**U2AF65B (Splicing factor U2af large subunit B), Arabidopsis thaliana [Q8L716]**

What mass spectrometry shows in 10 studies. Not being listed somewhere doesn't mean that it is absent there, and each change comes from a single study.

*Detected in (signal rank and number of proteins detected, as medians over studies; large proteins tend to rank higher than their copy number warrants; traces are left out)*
• seedling | #3400 of 5700 (4 studies, 2900 to 3900)
• whole plant | #4600 of 8400 (2 studies, 3900 to 5300)

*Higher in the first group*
• phosphate vs phosphate-starved — Arabidopsis thaliana suspension cell cultures — 1.7-fold (n=4)

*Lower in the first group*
• nitrogen starvation vs control with nitrogen, in atg5 knockout — Arabidopsis thaliana plants — 1.7-fold (n=4)

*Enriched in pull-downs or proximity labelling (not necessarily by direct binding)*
• NRPD1-3xFLAG pull-down vs nrpd1-3 mutant without tag — anti-FLAG pull-downs from flowers of Arabidopsis thaliana — 12-fold (n=3)
• ACINUS-TurboID vs TurboID-YFP control — streptavidin pull-downs from 10-day-old Arabidopsis thaliana seedlings — 15-fold (n=3)
• PININ-TurboID vs TurboID-YFP control — streptavidin pull-downs from 10-day-old Arabidopsis thaliana seedlings — 3-fold (n=3)
• RSB-TurboID pull-down vs YFP-TurboID control — streptavidin pull-downs from biotin-treated Arabidopsis thaliana seedlings expressing TurboID fusions — quantified only in RSB-TD (n=3)